Os01g0227300, Os01g0227300 protein, Oryza sativa [Q5N7Z9]

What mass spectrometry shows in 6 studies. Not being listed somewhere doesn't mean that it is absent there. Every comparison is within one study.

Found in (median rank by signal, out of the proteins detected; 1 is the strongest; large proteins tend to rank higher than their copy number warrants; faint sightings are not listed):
- seed; #260 of 6000 (1 study)
- leaf; #2300 of 7700 (4 studies, 300 to 4700)
- shoot; #2800 of 4300 (1 study)
- shoot (Oryza sativa with Rhizoctonia solani); #2900 of 4300 (1 study)
- seedling; #2900 of 4200 (1 study)

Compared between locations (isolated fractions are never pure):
- Oryza sativa | seed vs leaf | 1.6-fold higher (n=3)